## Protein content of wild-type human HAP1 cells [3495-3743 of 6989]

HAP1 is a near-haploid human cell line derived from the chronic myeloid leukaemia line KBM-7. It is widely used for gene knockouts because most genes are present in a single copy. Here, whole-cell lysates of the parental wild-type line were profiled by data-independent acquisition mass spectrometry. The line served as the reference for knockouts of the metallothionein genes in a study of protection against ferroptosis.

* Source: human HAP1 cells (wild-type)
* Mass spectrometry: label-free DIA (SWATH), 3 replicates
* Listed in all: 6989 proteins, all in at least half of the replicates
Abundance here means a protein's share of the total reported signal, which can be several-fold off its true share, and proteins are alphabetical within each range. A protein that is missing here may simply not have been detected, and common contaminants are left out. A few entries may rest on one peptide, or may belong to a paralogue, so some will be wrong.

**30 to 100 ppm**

| Symbol | Protein id | Name |
| --- | --- | --- |
| AARS2 | Q5JTZ9 | Alanine--tRNA ligase, mitochondrial |
| ABCB10 | Q9NRK6 | ATP-binding cassette sub-family B member 10, mitochondrial |
| ACADS | P16219 | Short-chain specific acyl-CoA dehydrogenase, mitochondrial |
| AGPAT2 | O15120 | 1-acyl-sn-glycerol-3-phosphate acyltransferase beta |
| AGTRAP | Q6RW13 | Type-1 angiotensin II receptor-associated protein |
| AKT2 | P31751 | RAC-beta serine/threonine-protein kinase |
| ALKBH2 | Q6NS38 | DNA oxidative demethylase ALKBH2 |
| ANKLE2 | Q86XL3 | Ankyrin repeat and LEM domain-containing protein 2 |
| APOOL | Q6UXV4 | MICOS complex subunit MIC27 |
| ARFGAP3 | Q9NP61 | ADP-ribosylation factor GTPase-activating protein 3 |
| ARFIP2 | P53365 | Arfaptin-2 |
| ARG2 | P78540 | Arginase-2, mitochondrial |
| ARID3A | Q99856 | AT-rich interactive domain-containing protein 3A |
| ARL6 | Q9H0F7 | ADP-ribosylation factor-like protein 6 |
| ASB3 | Q9Y575 | Ankyrin repeat and SOCS box protein 3 |
| ATG4B | Q9Y4P1 | Cysteine protease ATG4B |
| ATL1 | Q8WXF7 | Atlastin-1 |
| ATOX1 | O00244 | Copper transport protein ATOX1 |
| ATP5MK | Q96IX5 | ATP synthase F(0) complex subunit k, mitochondrial |
| BCL2L13 | Q9BXK5 | Bcl-2-like protein 13 |
| BICD2 | Q8TD16 | Protein bicaudal D homolog 2 |
| BIN1 | O00499 | Myc box-dependent-interacting protein 1 |
| BRD3 | Q15059 | Bromodomain-containing protein 3 |
| BSDC1 | Q9NW68 | BSD domain-containing protein 1 |
| BTAF1 | O14981 | TATA-binding protein-associated factor 172 |
| C11orf68 | Q9H3H3 | UPF0696 protein C11orf68 |
| CAB39L | Q9H9S4 | Calcium-binding protein 39-like |
| CAMSAP1 | Q5T5Y3 | Calmodulin-regulated spectrin-associated protein 1 |
| CAPN7 | Q9Y6W3 | Calpain-7 |
| CARMIL2 | Q6F5E8 | Capping protein, Arp2/3 and myosin-I linker protein 2 |
| CBL | P22681 | E3 ubiquitin-protein ligase CBL |
| CBX8 | Q9HC52 | Chromobox protein homolog 8 |
| CC2D1A | Q6P1N0 | Coiled-coil and C2 domain-containing protein 1A |
| CDKAL1 | Q5VV42 | Threonylcarbamoyladenosine tRNA methylthiotransferase |
| CEMIP2 | Q9UHN6 | Cell surface hyaluronidase CEMIP2 |
| CEP131 | Q9UPN4 | Centrosomal protein of 131 kDa |
| CFDP1 | Q9UEE9 | Craniofacial development protein 1 |
| CHM | P24386 | Rab proteins geranylgeranyltransferase component A 1 |
| CHMP3 | Q9Y3E7 | Charged multivesicular body protein 3 |
| CIT | O14578 | Citron Rho-interacting kinase |
| CLIP1 | P30622 | CAP-Gly domain-containing linker protein 1 |
| CNOT10 | Q9H9A5 | CCR4-NOT transcription complex subunit 10 |
| COG4 | Q9H9E3 | Conserved oligomeric Golgi complex subunit 4 |
| COQ9 | O75208 | Ubiquinone biosynthesis protein COQ9, mitochondrial |
| CSNK1D | P48730 | Casein kinase I isoform delta |
| DCAF1 | Q9Y4B6 | DDB1- and CUL4-associated factor 1 |
| DCAKD | Q8WVC6 | Dephospho-CoA kinase domain-containing protein |
| DENND10 | Q8TCE6 | DENN domain-containing protein 10 |
| DHODH | Q02127 | Dihydroorotate dehydrogenase (quinone), mitochondrial |
| DPH6 | Q7L8W6 | Diphthine--ammonia ligase |
| DPP7 | Q9UHL4 | Dipeptidyl peptidase 2 |
| DUSP23 | Q9BVJ7 | Dual specificity protein phosphatase 23 |
| ECT2 | Q9H8V3 | Protein ECT2 |
| EED | O75530 | Polycomb protein EED |
| EIF1AX | P47813 | Eukaryotic translation initiation factor 1A, X-chromosomal |
| EIPR1 | Q53HC9 | EARP and GARP complex-interacting protein 1 |
| ELAVL2 | Q12926 | ELAV-like protein 2 |
| EMC6 | Q9BV81 | ER membrane protein complex subunit 6 |
| ERC1 | Q8IUD2 | ELKS/Rab6-interacting/CAST family member 1 |
| ERGIC2 | Q96RQ1 | Endoplasmic reticulum-Golgi intermediate compartment protein 2 |
| EXOC3 | O60645 | Exocyst complex component 3 |
| FADD | Q13158 | FAS-associated death domain protein |
| FAM83D | Q9H4H8 | Protein FAM83D |
| FAM91A1 | Q658Y4 | Protein FAM91A1 |
| FASTKD2 | Q9NYY8 | FAST kinase domain-containing protein 2, mitochondrial |
| FBXO21 | O94952 | F-box only protein 21 |
| FBXO38 | Q6PIJ6 | F-box only protein 38 |
| FBXO7 | Q9Y3I1 | F-box only protein 7 |
| FHOD1 | Q9Y613 | FH1/FH2 domain-containing protein 1 |
| FNDC3A | Q9Y2H6 | Fibronectin type-III domain-containing protein 3A |
| FUCA1 | P04066 | Tissue alpha-L-fucosidase |
| GALM | Q96C23 | Galactose mutarotase |
| GEMIN6 | Q8WXD5 | Gem-associated protein 6 |
| GMDS | O60547 | GDP-mannose 4,6 dehydratase |
| GNAQ | P50148 | Guanine nucleotide-binding protein G(q) subunit alpha |
| GNB1L | Q9BYB4 | Guanine nucleotide-binding protein subunit beta-like protein 1 |
| GNG12 | Q9UBI6 | Guanine nucleotide-binding protein G(I)/G(S)/G(O) subunit gamma-12 |
| GOLGA5 | Q8TBA6 | Golgin subfamily A member 5 |
| GOLM1 | Q8NBJ4 | Golgi membrane protein 1 |
| GPAT3 | Q53EU6 | Glycerol-3-phosphate acyltransferase 3 |
| GPM6A | P51674 | Neuronal membrane glycoprotein M6-a |
| GPRASP2 | Q96D09 | G-protein coupled receptor-associated sorting protein 2 |
| GPT2 | Q8TD30 | Alanine aminotransferase 2 |
| HACD2 | Q6Y1H2 | Very-long-chain (3R)-3-hydroxyacyl-CoA dehydratase 2 |
| HAUS5 | O94927 | HAUS augmin-like complex subunit 5 |
| HAUS6 | Q7Z4H7 | HAUS augmin-like complex subunit 6 |
| HAUS8 | Q9BT25 | HAUS augmin-like complex subunit 8 |
| HEATR5B | Q9P2D3 | HEAT repeat-containing protein 5B |
| HIBADH | P31937 | 3-hydroxyisobutyrate dehydrogenase, mitochondrial |
| HIKESHI | Q53FT3 | Protein Hikeshi |
| HMG20A | Q9NP66 | High mobility group protein 20A |
| HSD17B7 | P56937 | 3-keto-steroid reductase/17-beta-hydroxysteroid dehydrogenase 7 |
| IFIT5 | Q13325 | Interferon-induced protein with tetratricopeptide repeats 5 |
| ING2 | Q9H160 | Inhibitor of growth protein 2 |
| INTS12 | Q96CB8 | Integrator complex subunit 12 |
| INTS2 | Q9H0H0 | Integrator complex subunit 2 |
| INTS5 | Q6P9B9 | Integrator complex subunit 5 |
| ITGA4 | P13612 | Integrin alpha-4 |
| ITM2A | O43736 | Integral membrane protein 2A |
| LAMB1 | P07942 | Laminin subunit beta-1 |
| LEMD3 | Q9Y2U8 | Inner nuclear membrane protein Man1 |
| LSM3 | P62310 | U6 snRNA-associated Sm-like protein LSm3 |
| LZTFL1 | Q9NQ48 | Leucine zipper transcription factor-like protein 1 |
| MAN2B1 | O00754 | Lysosomal alpha-mannosidase |
| MAP2K4 | P45985 | Dual specificity mitogen-activated protein kinase kinase 4 |
| MED18 | Q9BUE0 | Mediator of RNA polymerase II transcription subunit 18 |
| MED20 | Q9H944 | Mediator of RNA polymerase II transcription subunit 20 |
| MELK | Q14680 | Maternal embryonic leucine zipper kinase |
| MEN1 | O00255 | Menin |
| METTL2B | Q6P1Q9 | tRNA N(3)-cytidine methyltransferase METTL2B |
| METTL9 | Q9H1A3 | Protein-L-histidine N-pros-methyltransferase |
| MFN2 | O95140 | Mitofusin-2 |
| MIS18A | Q9NYP9 | Protein Mis18-alpha |
| MIX23 | Q4VC31 | Protein MIX23 |
| MKRN2 | Q9H000 | E3 ubiquitin-protein ligase makorin-2 |
| MLF2 | Q15773 | Myeloid leukemia factor 2 |
| MOB2 | Q70IA6 | MOB kinase activator 2 |
| MPRIP | Q6WCQ1 | Myosin phosphatase Rho-interacting protein |
| MRPL16 | Q9NX20 | Large ribosomal subunit protein uL16m |
| MRPL2 | Q5T653 | Large ribosomal subunit protein uL2m |
| MRPL48 | Q96GC5 | Large ribosomal subunit protein mL48 |
| MRPS10 | P82664 | Small ribosomal subunit protein uS10m |
| MRTFB | Q9ULH7 | Myocardin-related transcription factor B |
| MT-ND2 | P03891 | NADH-ubiquinone oxidoreductase chain 2 |
| MTIF2 | P46199 | Translation initiation factor IF-2, mitochondrial |
| MTMR2 | Q13614 | Phosphatidylinositol-3,5-bisphosphate 3-phosphatase MTMR2 |
| MVB12A | Q96EY5 | Multivesicular body subunit 12A |
| MYO9B | Q13459 | Unconventional myosin-IXb |
| NAA35 | Q5VZE5 | N-alpha-acetyltransferase 35, NatC auxiliary subunit |
| NAF1 | Q96HR8 | H/ACA ribonucleoprotein complex non-core subunit NAF1 |
| NCBP3 | Q53F19 | Nuclear cap-binding protein subunit 3 |
| NCS1 | P62166 | Neuronal calcium sensor 1 |
| NDUFA12 | Q9UI09 | NADH dehydrogenase [ubiquinone] 1 alpha subcomplex subunit 12 |
| NOA1 | Q8NC60 | Nitric oxide-associated protein 1 |
| NR2C2AP | Q86WQ0 | Nuclear receptor 2C2-associated protein |
| NSD2 | O96028 | Histone-lysine N-methyltransferase NSD2 |
| NSUN6 | Q8TEA1 | tRNA (cytosine(72)-C(5))-methyltransferase NSUN6 |
| NT5DC1 | Q5TFE4 | 5'-nucleotidase domain-containing protein 1 |
| NUDCD2 | Q8WVJ2 | NudC domain-containing protein 2 |
| NUDT12 | Q9BQG2 | NAD-capped RNA hydrolase NUDT12 |
| NUF2 | Q9BZD4 | Kinetochore protein Nuf2 |
| NUP42 | O15504 | Nucleoporin NUP42 |
| PANK4 | Q9NVE7 | 4'-phosphopantetheine phosphatase |
| PCMTD1 | Q96MG8 | Protein-L-isoaspartate O-methyltransferase domain-containing protein 1 |
| PCNT | O95613 | Pericentrin |
| PCYT2 | Q99447 | Ethanolamine-phosphate cytidylyltransferase |
| PDIA5 | Q14554 | Protein disulfide-isomerase A5 |
| PDPK1 | O15530 | 3-phosphoinositide-dependent protein kinase 1 |
| PECR | Q9BY49 | Peroxisomal trans-2-enoyl-CoA reductase |
| PFDN4 | Q9NQP4 | Prefoldin subunit 4 |
| PGGT1B | P53609 | Geranylgeranyl transferase type-1 subunit beta |
| PHAX | Q9H814 | Phosphorylated adapter RNA export protein |
| PI4KA | P42356 | Phosphatidylinositol 4-kinase alpha |
| PIGA | P37287 | Phosphatidylinositol N-acetylglucosaminyltransferase subunit A |
| PIH1D1 | Q9NWS0 | PIH1 domain-containing protein 1 |
| PLXNA1 | Q9UIW2 | Plexin-A1 |
| PNISR | Q8TF01 | Arginine/serine-rich protein PNISR |
| POFUT2 | Q9Y2G5 | GDP-fucose protein O-fucosyltransferase 2 |
| POLRMT | O00411 | DNA-directed RNA polymerase, mitochondrial |
| PON2 | Q15165 | Serum paraoxonase/arylesterase 2 |
| POU2F1 | P14859 | POU domain, class 2, transcription factor 1 |
| PPIL2 | Q13356 | RING-type E3 ubiquitin-protein ligase PPIL2 |
| PPP4R3B | Q5MIZ7 | Serine/threonine-protein phosphatase 4 regulatory subunit 3B |
| PRRC2B | Q5JSZ5 | Protein PRRC2B |
| PSAP | P07602 | Prosaposin |
| PTTG1IP | P53801 | Pituitary tumor-transforming gene 1 protein-interacting protein |
| PUDP | Q08623 | Pseudouridine-5'-phosphatase |
| PURB | Q96QR8 | Transcriptional regulator protein Pur-beta |
| R3HCC1 | Q9Y3T6 | R3H and coiled-coil domain-containing protein 1 |
| RAB24 | Q969Q5 | Ras-related protein Rab-24 |
| RAB27A | P51159 | Ras-related protein Rab-27A |
| RAB33B | Q9H082 | Ras-related protein Rab-33B |
| RABAC1 | Q9UI14 | Prenylated Rab acceptor protein 1 |
| RABEPK | Q7Z6M1 | Rab9 effector protein with kelch motifs |
| RAD18 | Q9NS91 | E3 ubiquitin-protein ligase RAD18 |
| RAD23A | P54725 | UV excision repair protein RAD23 homolog A |
| RAI14 | Q9P0K7 | Ankycorbin |
| RALB | P11234 | Ras-related protein Ral-B |
| RAPGEF6 | Q8TEU7 | Rap guanine nucleotide exchange factor 6 |
| RBBP9 | O75884 | Serine hydrolase RBBP9 |
| RBM22 | Q9NW64 | Pre-mRNA-splicing factor RBM22 |
| RBPMS | Q93062 | RNA-binding protein with multiple splicing |
| RELCH | Q9P260 | RAB11-binding protein RELCH |
| RINT1 | Q6NUQ1 | RAD50-interacting protein 1 |
| RIPK1 | Q13546 | Receptor-interacting serine/threonine-protein kinase 1 |
| RNASEH2B | Q5TBB1 | Ribonuclease H2 subunit B |
| RNF14 | Q9UBS8 | E3 ubiquitin-protein ligase RNF14 |
| RNF213 | Q63HN8 | E3 ubiquitin-protein ligase RNF213 |
| RNF214 | Q8ND24 | RING finger protein 214 |
| RPIA | P49247 | Ribose-5-phosphate isomerase |
| RPL38 | P63173 | Large ribosomal subunit protein eL38 |
| RPP38 | P78345 | Ribonuclease P protein subunit p38 |
| RPS15 | P62841 | Small ribosomal subunit protein uS19 |
| RPUSD2 | Q8IZ73 | Pseudouridylate synthase RPUSD2 |
| RTF2 | Q9BY42 | Replication termination factor 2 |
| RXRB | P28702 | Retinoic acid receptor RXR-beta |
| SATB2 | Q9UPW6 | DNA-binding protein SATB2 |
| SFSWAP | Q12872 | Splicing factor, suppressor of white-apricot homolog |
| SFT2D2 | O95562 | Vesicle transport protein SFT2B |
| SHARPIN | Q9H0F6 | Sharpin |
| SKA3 | Q8IX90 | Spindle and kinetochore-associated protein 3 |
| SLC30A7 | Q8NEW0 | Zinc transporter 7 |
| SLC35A2 | P78381 | UDP-galactose translocator |
| SMYD5 | Q6GMV2 | Protein-lysine N-trimethyltransferase SMYD5 |
| SNUPN | O95149 | Snurportin-1 |
| SP1 | P08047 | Transcription factor Sp1 |
| SPECC1 | Q5M775 | Cytospin-B |
| STARD7 | Q9NQZ5 | StAR-related lipid transfer protein 7, mitochondrial |
| STK38 | Q15208 | Serine/threonine-protein kinase 38 |
| STK38L | Q9Y2H1 | Serine/threonine-protein kinase 38-like |
| STRIP1 | Q5VSL9 | Striatin-interacting protein 1 |
| STX17 | P56962 | Syntaxin-17 |
| STX5 | Q13190 | Syntaxin-5 |
| STXBP4 | Q6ZWJ1 | Syntaxin-binding protein 4 |
| SUMF2 | Q8NBJ7 | Inactive C-alpha-formylglycine-generating enzyme 2 |
| SUN2 | Q9UH99 | SUN domain-containing protein 2 |
| TASOR | Q9UK61 | Protein TASOR |
| TFAP2C | Q92754 | Transcription factor AP-2 gamma |
| THOC5 | Q13769 | THO complex subunit 5 |
| TIMM17A | Q99595 | Mitochondrial import inner membrane translocase subunit Tim17-A |
| TIMM22 | Q9Y584 | Mitochondrial import inner membrane translocase subunit Tim22 |
| TMBIM6 | P55061 | Bax inhibitor 1 |
| TMEM160 | Q9NX00 | Transmembrane protein 160 |
| TMEM41A | Q96HV5 | Transmembrane protein 41A |
| TMEM69 | Q5SWH9 | Transmembrane protein 69 |
| TMX4 | Q9H1E5 | Thioredoxin-related transmembrane protein 4 |
| TOE1 | Q96GM8 | Target of EGR1 protein 1 |
| TOLLIP | Q9H0E2 | Toll-interacting protein |
| TOPBP1 | Q92547 | DNA topoisomerase 2-binding protein 1 |
| TRIM26 | Q12899 | Tripartite motif-containing protein 26 |
| TXNRD2 | Q9NNW7 | Thioredoxin reductase 2, mitochondrial |
| UBE2B | P63146 | Ubiquitin-conjugating enzyme E2 B |
| UBE3C | Q15386 | Ubiquitin-protein ligase E3C |
| UCKL1 | Q9NWZ5 | Uridine-cytidine kinase-like 1 |
| UQCC1 | Q9NVA1 | Ubiquinol-cytochrome c reductase complex assembly factor 1 |
| UTP25 | Q68CQ4 | U3 small nucleolar RNA-associated protein 25 homolog |
| VPS26B | Q4G0F5 | Vacuolar protein sorting-associated protein 26B |
| VPS39 | Q96JC1 | Vam6/Vps39-like protein |
| WBP2NL | Q6ICG8 | Postacrosomal sheath WW domain-binding protein |
| WDR89 | Q96FK6 | WD repeat-containing protein 89 |
| WFS1 | O76024 | Wolframin |
| XRCC4 | Q13426 | DNA repair protein XRCC4 |
| YEATS4 | O95619 | YEATS domain-containing protein 4 |
| YTHDF1 | Q9BYJ9 | YTH domain-containing family protein 1 |
| ZC3HAV1L | Q96H79 | Zinc finger CCCH-type antiviral protein 1-like |
| ZMYND8 | Q9ULU4 | MYND-type zinc finger-containing chromatin reader ZMYND8 |
| ZNF22 | P17026 | Zinc finger protein 22 |
| ZNF281 | Q9Y2X9 | Zinc finger protein 281 |
| ZNF318 | Q5VUA4 | Zinc finger protein 318 |